== Uncharacterized protein (FTN_0131) in Francisella tularensis [A0Q477] ==

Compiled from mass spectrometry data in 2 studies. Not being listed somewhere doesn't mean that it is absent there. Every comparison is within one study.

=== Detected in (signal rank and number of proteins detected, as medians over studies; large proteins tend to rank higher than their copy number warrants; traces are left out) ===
• cultured cells	rank 300 of 1300 (1 study)

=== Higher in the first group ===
• lpxD1 null mutant vs wild type, both at 18 °C — membrane-enriched fraction of Francisella tularensis subsp. novicida U112 cultures — 13-fold (n=3)
• lpxD1 null mutant vs wild type, both at 21 °C — membrane-enriched fraction of Francisella tularensis subsp. novicida U112 cultures — 11-fold (n=3)
• lpxD1 null mutant vs wild type, both at 25 °C — membrane-enriched fraction of Francisella tularensis subsp. novicida U112 cultures — 8.3-fold (n=3)
• lpxD1 null mutant vs wild type, both at 37 °C — membrane-enriched fraction of Francisella tularensis subsp. novicida U112 cultures — 4.2-fold (n=3)